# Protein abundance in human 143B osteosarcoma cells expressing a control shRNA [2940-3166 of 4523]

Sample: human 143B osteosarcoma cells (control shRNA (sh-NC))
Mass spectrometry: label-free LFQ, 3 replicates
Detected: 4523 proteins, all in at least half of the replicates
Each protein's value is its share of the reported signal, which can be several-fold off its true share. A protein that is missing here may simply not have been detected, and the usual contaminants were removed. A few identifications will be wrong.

UBX domain-containing protein 4 (UBXN4): 36 ppm; Mitochondrial fission process protein 1 (MTFP1): 36 ppm; Phosphopantothenate--cysteine ligase (PPCS): 36 ppm; SEC14-like protein 2 (SEC14L2): 36 ppm; Casein kinase I isoform epsilon (CSNK1E): 36 ppm; DnaJ homolog subfamily B member 12 (DNAJB12): 36 ppm; Threonylcarbamoyladenosine tRNA methylthiotransferase (CDKAL1): 36 ppm; Rab GTPase-activating protein 1 (RABGAP1): 36 ppm; 28S rRNA (uridine-N(3))-methyltransferase (SPOUT1): 36 ppm; Exosome complex component RRP45 (EXOSC9): 36 ppm; TNF receptor-associated factor 2 (TRAF2): 36 ppm; Helicase-like transcription factor (HLTF): 36 ppm.
Zinc finger protein 766 (ZNF766/ZNF761): 36 ppm; Mitochondrial import inner membrane translocase subunit TIM14 (DNAJC19): 36 ppm; Small ribosomal subunit protein uS7m (MRPS7): 36 ppm; Ras-related protein Rab-3B (RAB3B): 36 ppm; RNA binding protein fox-1 homolog 2 (RBFOX2/RBFOX1): 36 ppm; Non-homologous end-joining factor 1 (NHEJ1): 36 ppm; [Pyruvate dehydrogenase [acetyl-transferring]]-phosphatase 1, mitochondrial (PDP1): 36 ppm; Flotillin-2 (FLOT2): 36 ppm; Golgi pH regulator B (GPR89B/GPR89A): 36 ppm; GMP reductase 2 (GMPR2): 36 ppm; Cell division cycle protein 27 homolog (CDC27): 36 ppm; MICOS complex subunit MIC13 (MICOS13): 35 ppm, seen in 2 of 3.
Transcription factor JunB (JUNB): 35 ppm; Signal transducer and activator of transcription 6 (STAT6): 35 ppm; Protein BRICK1 (BRK1): 35 ppm; Exocyst complex component 7 (EXOC7): 35 ppm; SOSS complex subunit C (INIP): 35 ppm, seen in 2 of 3; CTTNBP2 N-terminal-like protein (CTTNBP2NL): 35 ppm; Leupaxin (LPXN): 35 ppm; E3 ubiquitin-protein ligase RAD18 (RAD18): 35 ppm; GRIP and coiled-coil domain-containing protein 2 (GCC2): 35 ppm; Beta-hexosaminidase subunit alpha (HEXA): 35 ppm; Large ribosomal subunit protein bL32m (MRPL32): 35 ppm; Lysosomal alpha-glucosidase (GAA): 35 ppm.
NF-X1-type zinc finger protein NFXL1 (NFXL1): 35 ppm; Complex I intermediate-associated protein 30, mitochondrial (NDUFAF1): 35 ppm; Large ribosomal subunit protein bL28m (MRPL28): 35 ppm; Intersectin-2 (ITSN2): 35 ppm; Epsin-1 (EPN1): 35 ppm; DNA repair protein XRCC1 (XRCC1): 35 ppm; Ubiquitin-conjugating enzyme E2 R2 (UBE2R2): 35 ppm; MAP kinase-activated protein kinase 3 (MAPKAPK3): 35 ppm; Activator of basal transcription 1 (ABT1): 35 ppm; rRNA methyltransferase 3, mitochondrial (MRM3): 35 ppm; tRNA endonuclease ANKZF1 (ANKZF1): 35 ppm; Protein bicaudal D homolog 2 (BICD2): 35 ppm.
Transforming acidic coiled-coil-containing protein 2 (TACC2): 35 ppm; L-aminoadipate-semialdehyde dehydrogenase-phosphopantetheinyl transferase (AASDHPPT): 35 ppm; RBM10: 35 ppm; CyclinD1: 35 ppm; Transcription initiation factor TFIID subunit 7 (TAF7): 35 ppm; Integrator complex subunit 5 (INTS5): 35 ppm; Myosin light chain 6B (MYL6B): 35 ppm; Ribonuclease P protein subunit p38 (RPP38): 35 ppm; DNA-directed RNA polymerase II subunit RPB3 (POLR2C): 35 ppm; Putative WAS protein family homolog 3 (WASH3P/WASH2P): 35 ppm; DNA-directed RNA polymerase I subunit RPA49 (POLR1E): 35 ppm; Putative divalent cation/proton antiporter TMEM165 (TMEM165): 35 ppm.
Large subunit GTPase 1 homolog (LSG1): 35 ppm; Golgi-specific brefeldin A-resistance guanine nucleotide exchange factor 1 (GBF1): 35 ppm; MICOS complex subunit MIC26 (APOO): 35 ppm; DNA polymerase delta subunit 3 (POLD3): 35 ppm; Cyclin-dependent kinase 17 (CDK17): 35 ppm; Ceramide transfer protein (CERT1): 35 ppm; ADP-ribosylation factor GTPase-activating protein 3 (ARFGAP3): 35 ppm; Protein KTI12 homolog (KTI12): 35 ppm; NADH-ubiquinone oxidoreductase chain 5 (MT-ND5): 35 ppm; Telomere length regulation protein TEL2 homolog (TELO2): 34 ppm; Cytochrome c oxidase subunit 7A2-like, mitochondrial (COX7A2L): 34 ppm, seen in 2 of 3; Testis-expressed protein 30 (TEX30): 34 ppm.
Exocyst complex component 8 (EXOC8): 34 ppm; 5-aminolevulinate synthase, non-specific, mitochondrial (ALAS1): 34 ppm; CD166 antigen (ALCAM): 34 ppm; 2-hydroxyacyl-CoA lyase 2 (ILVBL): 34 ppm; Golgin subfamily A member 2 (GOLGA2): 34 ppm; Ragulator complex protein LAMTOR1 (LAMTOR1): 34 ppm; Alpha-1,6-mannosyl-glycoprotein 2-beta-N-acetylglucosaminyltransferase (MGAT2): 34 ppm; Ephrin type-B receptor 2 (EPHB2): 34 ppm, seen in 2 of 3; Aprataxin (APTX): 34 ppm; Sperm-associated antigen 5 (SPAG5): 34 ppm; U3 small nucleolar RNA-associated protein 6 homolog (UTP6): 34 ppm; Syntaxin-16 (STX16): 34 ppm.
Nitric oxide synthase-interacting protein (NOSIP): 34 ppm; Alanyl-tRNA editing protein Aarsd1 (AARSD1): 34 ppm; Pre-mRNA-splicing factor SLU7 (SLU7): 34 ppm; BAR/IMD domain-containing adapter protein 2-like 1 (BAIAP2L1): 34 ppm; Iron-sulfur cluster assembly enzyme ISCU (ISCU): 34 ppm; Stearoyl-CoA desaturase (SCD): 34 ppm; RWD domain-containing protein 4 (RWDD4): 34 ppm; Nuclear valosin-containing protein-like (NVL): 34 ppm; Negative elongation factor A (NELFA): 34 ppm; NOP protein chaperone 1 (NOPCHAP1): 34 ppm; DNA replication complex GINS protein PSF1 (GINS1): 34 ppm; Uncharacterized protein C3orf38 (C3orf38): 34 ppm.
Autophagy-related protein 16-1 (ATG16L1): 34 ppm; Pseudouridylate synthase RPUSD2 (RPUSD2): 34 ppm; Origin recognition complex subunit 5 (ORC5): 34 ppm; VIP36-like protein (LMAN2L): 34 ppm; NADH-cytochrome b5 reductase 1 (CYB5R1): 34 ppm; Eukaryotic translation initiation factor 4E type 2 (EIF4E2): 34 ppm; Phosphatidylinositol-binding clathrin assembly protein (PICALM): 34 ppm; Delta-aminolevulinic acid dehydratase (ALAD): 34 ppm; Bcl-2-like protein 13 (BCL2L13): 34 ppm; NADH dehydrogenase [ubiquinone] 1 alpha subcomplex subunit 7 (NDUFA7): 34 ppm; GrpE protein homolog 2, mitochondrial (GRPEL2): 34 ppm; Activating signal cointegrator 1 (TRIP4): 33 ppm.
Syntaxin-8 (STX8): 33 ppm; Protein YIPF3 (YIPF3): 33 ppm; Protein FRA10AC1 (FRA10AC1): 33 ppm; Centrosome-associated protein CEP250 (CEP250): 33 ppm; Transmembrane protein 87A (TMEM87A): 33 ppm, seen in 2 of 3; DNA replication complex GINS protein SLD5 (GINS4): 33 ppm; Golgi integral membrane protein 4 (GOLIM4): 33 ppm; Protein ZNRD2 (ZNRD2): 33 ppm; Supervillin (SVIL): 33 ppm; E3 ubiquitin-protein ligase RNF113A (RNF113A): 33 ppm; Nucleotidyltransferase MB21D2 (MB21D2): 33 ppm; Ras-related protein Rab-32 (RAB32): 33 ppm.
N-acylneuraminate-9-phosphatase (NANP): 33 ppm; CDGSH iron-sulfur domain-containing protein 2 (CISD2): 33 ppm; Serine/threonine-protein kinase N2 (PKN2): 33 ppm; Mitochondrial Rho GTPase 2 (RHOT2): 33 ppm; ATPase family AAA domain-containing protein 2 (ATAD2): 33 ppm; Chromatin modification-related protein MEAF6 (MEAF6): 33 ppm; Peptide deformylase, mitochondrial (PDF): 33 ppm; Protein O-glucosyltransferase 3 (POGLUT3): 33 ppm; Prenylcysteine oxidase 1-like (PCYOX1L): 33 ppm; Mothers against decapentaplegic homolog 4 (SMAD4): 33 ppm; BRISC complex subunit Abraxas 2 (ABRAXAS2): 33 ppm; TNFAIP3-interacting protein 1 (TNIP1): 33 ppm.
GA-binding protein alpha chain (GABPA): 33 ppm; Influenza virus NS1A-binding protein (IVNS1ABP): 33 ppm; DNA repair endonuclease XPF (ERCC4): 33 ppm; Golgi phosphoprotein 3-like (GOLPH3L): 33 ppm; Probable ATP-dependent RNA helicase DDX10 (DDX10): 33 ppm; Chitinase domain-containing protein 1 (CHID1): 33 ppm; ADP-ribose pyrophosphatase, mitochondrial (NUDT9): 33 ppm; Histone-lysine N-methyltransferase NSD2 (NSD2): 33 ppm; Serine/threonine-protein phosphatase 2A 65 kDa regulatory subunit A beta isoform (PPP2R1B): 33 ppm; Inositol 1,4,5-trisphosphate-gated calcium channel ITPR3 (ITPR3): 33 ppm; TGF-beta-activated kinase 1 and MAP3K7-binding protein 1 (TAB1): 33 ppm; Protein AAR2 homolog (AAR2): 33 ppm.
tRNA N6-adenosine threonylcarbamoyltransferase (OSGEP): 33 ppm; 5'-AMP-activated protein kinase subunit gamma-1 (PRKAG1): 33 ppm; Isopentenyl-diphosphate Delta-isomerase 1 (IDI1): 32 ppm; Adenylyltransferase and sulfurtransferase MOCS3 (MOCS3): 32 ppm; Gamma-tubulin complex component 3 (TUBGCP3): 32 ppm; Pyridoxal-dependent decarboxylase domain-containing protein 1 (PDXDC1): 32 ppm; Syntaxin-12 (STX12): 32 ppm; General transcription factor IIH subunit 2-like protein (GTF2H2C/GTF2H2): 32 ppm; WD repeat and FYVE domain-containing protein 1 (WDFY1): 32 ppm; Neutral cholesterol ester hydrolase 1 (NCEH1): 32 ppm; Cytokine-like nuclear factor N-PAC (GLYR1): 32 ppm; Transcription factor SOX-9 (SOX9): 32 ppm.
Guanine nucleotide-binding protein G(o) subunit alpha (GNAO1): 32 ppm; Isobutyryl-CoA dehydrogenase, mitochondrial (ACAD8): 32 ppm; Iron-sulfur cluster assembly 2 homolog, mitochondrial (ISCA2): 32 ppm; Periphilin-1 (PPHLN1): 32 ppm; NBAS subunit of NRZ tethering complex (NBAS): 32 ppm; Rabankyrin-5 (ANKFY1): 32 ppm; CD2 antigen cytoplasmic tail-binding protein 2 (CD2BP2): 32 ppm; MTOR-associated protein MEAK7 (MEAK7): 32 ppm; Inverted formin-2 (INF2): 32 ppm; Zinc finger and BTB domain-containing protein 7A (ZBTB7A): 32 ppm, seen in 2 of 3; Elongation factor-like GTPase 1 (EFL1): 32 ppm; Rho family-interacting cell polarization regulator 1 (RIPOR1): 32 ppm.
ATP-dependent zinc metalloprotease YME1L1 (YME1L1): 32 ppm; Cytochrome b5 (CYB5A): 32 ppm; Gamma-enolase (ENO2): 32 ppm; Small ribosomal subunit protein uS15m (MRPS15): 32 ppm; Mannosyl-oligosaccharide glucosidase (MOGS): 32 ppm; DNA polymerase epsilon subunit 2 (POLE2): 32 ppm; Ganglioside-induced differentiation-associated protein 1 (GDAP1): 32 ppm; Protein arginine methyltransferase NDUFAF7, mitochondrial (NDUFAF7): 32 ppm; Rab-like protein 3 (RABL3): 32 ppm; Small ribosomal subunit protein mS29 (DAP3): 32 ppm; RUN and FYVE domain-containing protein 1 (RUFY1): 32 ppm; Deoxyhypusine synthase (DHPS): 32 ppm.
Abl interactor 2 (ABI2): 32 ppm; Ester hydrolase C11orf54 (C11orf54): 32 ppm; MOB-like protein phocein (MOB4): 32 ppm; Integrin alpha-5 (ITGA5): 32 ppm; Transforming acidic coiled-coil-containing protein 3 (TACC3): 32 ppm; N-acetylglucosamine-6-sulfatase (GNS): 32 ppm; Transcriptional repressor CTCF (CTCF): 32 ppm; Endoplasmic reticulum transmembrane helix translocase (ATP13A1): 31 ppm; Cyclin-dependent kinases regulatory subunit 2 (CKS2): 31 ppm; Recombining binding protein suppressor of hairless (RBPJ): 31 ppm; Actin-binding protein WASF2 (WASF2): 31 ppm; Alpha-aminoadipic semialdehyde synthase, mitochondrial (AASS): 31 ppm.
p21-activated protein kinase-interacting protein 1 (PAK1IP1): 31 ppm; Hydroxymethylglutaryl-CoA lyase, mitochondrial (HMGCL): 31 ppm; E3 ubiquitin-protein ligase ARIH2 (ARIH2): 31 ppm; Glucosamine-6-phosphate deaminase 2 (GNPDA2): 31 ppm; AN1-type zinc finger protein 2B (ZFAND2B): 31 ppm; CTD small phosphatase-like protein 2 (CTDSPL2): 31 ppm; Amyloid beta precursor like protein 2 (APLP2): 31 ppm; N-terminal Xaa-Pro-Lys N-methyltransferase 1 (NTMT1): 31 ppm; Geranylgeranyl transferase type-1 subunit beta (PGGT1B): 31 ppm; TBC1 domain family member 24 (TBC1D24): 31 ppm; ATP synthase mitochondrial F1 complex assembly factor 2 (ATPAF2): 31 ppm; Caldesmon (CALD1): 31 ppm.
E3 ubiquitin-protein ligase ZNF598 (ZNF598): 31 ppm; Serine/threonine-protein kinase MARK2 (MARK2): 31 ppm; DNA mismatch repair protein Msh3 (MSH3): 31 ppm; Methyl-CpG-binding domain protein 3 (MBD3): 31 ppm; SLIT-ROBO Rho GTPase-activating protein 2 (SRGAP2): 31 ppm; WD repeat-containing protein 26 (WDR26): 31 ppm; Dehydrogenase/reductase SDR family member 7B (DHRS7B): 31 ppm; Pre-mRNA-processing factor 39 (PRPF39): 31 ppm; RAC-alpha serine/threonine-protein kinase (AKT1): 31 ppm; Cysteine and glycine-rich protein 2 (CSRP2): 31 ppm; AP2-associated protein kinase 1 (AAK1): 31 ppm; Serum response factor-binding protein 1 (SRFBP1): 31 ppm.
Lysophospholipase-like protein 1 (LYPLAL1): 31 ppm; DNA-directed RNA polymerase III subunit RPC3 (POLR3C): 31 ppm; 28S rRNA (cytosine-C(5))-methyltransferase (NSUN5): 31 ppm; Syntaxin-binding protein 1 (STXBP1): 31 ppm; Transformation/transcription domain-associated protein (TRRAP): 31 ppm; RNA polymerase-associated protein CTR9 homolog (CTR9): 31 ppm; Amyloid-beta precursor protein (APP): 31 ppm; ELMO domain-containing protein 2 (ELMOD2): 31 ppm; Fibronectin type III and SPRY domain-containing protein 1 (FSD1): 31 ppm; Beta-2-syntrophin (SNTB2): 31 ppm; SUN domain-containing protein 2 (SUN2): 31 ppm.